Leiomodin-1 (LMOD1), Sus scrofa [A0A286ZWL1]

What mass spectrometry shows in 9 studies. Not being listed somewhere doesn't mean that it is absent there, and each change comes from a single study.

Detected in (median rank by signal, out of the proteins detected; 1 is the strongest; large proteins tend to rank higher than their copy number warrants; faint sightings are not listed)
* artery; rank 100 of 2100 (1 study)
* small intestine submucosa; rank 570 of 1300 (1 study)
* lung; rank 900 of 2800 (2 studies, 550 to 1200)
* lung; rank 1700 of 6100 (1 study)
* lung lower lobe; rank 1300 of 3200 (1 study)
* lung upper lobe; rank 1300 of 2900 (1 study)
* pituitary gland; rank 2900 of 6400 (1 study)
* longissimus dorsi muscle; rank 3500 of 5100 (1 study)

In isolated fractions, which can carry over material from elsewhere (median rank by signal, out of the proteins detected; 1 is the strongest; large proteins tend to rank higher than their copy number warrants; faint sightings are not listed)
* stomach, extracellular matrix; rank 67 of 560 (1 study)
* artery, decellularized extracellular matrix; rank 200 of 2400 (1 study)

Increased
* longissimus dorsi muscle of large-body Lijiang pigs; 6 months vs 0 months old, large-body Lijiang pigs: 2.3x (n=3)